== Calpain-3 (CAPN3), Sus scrofa ==

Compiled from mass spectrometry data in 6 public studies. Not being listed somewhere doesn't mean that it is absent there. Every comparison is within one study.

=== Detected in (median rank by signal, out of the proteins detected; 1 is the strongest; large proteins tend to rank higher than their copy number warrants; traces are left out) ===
triceps brachii muscle: rank 250 of 950 (1 study)
biceps femoris muscle: rank 240 of 910 (1 study)
fermented sausage (Sus scrofa with Lactococcus lactis): rank 400 of 1900 (1 study)
skeletal muscle: rank 390 of 1800 (4 studies, 260 to 530)
skeletal muscle (upper arm): rank 440 of 1600 (1 study)
skeletal muscle (thigh): rank 490 of 1700 (1 study)
longissimus dorsi muscle: rank 1500 of 5100 (1 study)

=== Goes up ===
longissimus dorsi muscle of large-body Lijiang pigs; 6 months vs 0 months old, large-body Lijiang pigs: 3.6× (n=3)
longissimus dorsi muscle of small-body Lijiang pigs; 6 months vs 0 months old, small-body Lijiang pigs: 5.4× (n=3)